Title: SCO3119 histidine kinase, Streptomyces coelicolor

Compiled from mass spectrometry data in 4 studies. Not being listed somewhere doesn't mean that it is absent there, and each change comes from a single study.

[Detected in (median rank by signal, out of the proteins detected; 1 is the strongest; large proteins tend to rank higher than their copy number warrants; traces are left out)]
- cultured cells | no. 1000 of 1800 (3 studies, 750 to 1100)

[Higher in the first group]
- mycelium of Streptomyces coelicolor M1152 from batch fermentations | 65 h vs 33 h after inoculation (after vs before phosphate depletion) | 2.6x (n=3)
- Streptomyces coelicolor colonies grown on SFM agar | strain 2H1I vs wild type | 4.2x (n=3)
- Streptomyces coelicolor colonies grown on SFM agar | strain 8H1B vs wild type | 1.9x (n=3)
- Streptomyces coelicolor colonies grown on SFM agar | strain 9H1A vs wild type | 4.6x (n=3)
- Streptomyces coelicolor colonies grown on SFM agar | strain 9H1B vs wild type | 1.6x (n=3)